CL 74:5

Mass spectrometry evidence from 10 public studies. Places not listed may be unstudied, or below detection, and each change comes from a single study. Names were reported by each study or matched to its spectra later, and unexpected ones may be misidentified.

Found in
blood plasma (Homo sapiens)	2 studies
kidney (Mus musculus)	2 studies
sciatic nerve (Mus musculus)	2 studies
GSC 8-11 cells (Homo sapiens)	1 study
BT-549 cells (Homo sapiens)	1 study
A375 cells (Homo sapiens)	1 study
retina (Mus musculus)	1 study
blood plasma (Mus musculus)	1 study
cultured cells (Mycoplasma mycoides)	1 study
colon (Rattus norvegicus)	1 study
intestinal neoplasm (Rattus norvegicus)	1 study